# Plectin (PLEC), Chlorocebus sabaeus

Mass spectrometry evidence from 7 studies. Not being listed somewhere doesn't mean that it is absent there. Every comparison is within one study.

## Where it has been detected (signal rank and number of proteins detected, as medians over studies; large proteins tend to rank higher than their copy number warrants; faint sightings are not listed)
• Vero E6 cells: no. 2 of 5100 (2 studies, 1 to 2)
• Vero E6 cells (Chlorocebus sabaeus with Severe acute respiratory syndrome coronavirus 2): no. 4 of 2900 (6 studies, 1 to 11)
• COS-7 cells: no. 21 of 7900 (1 study)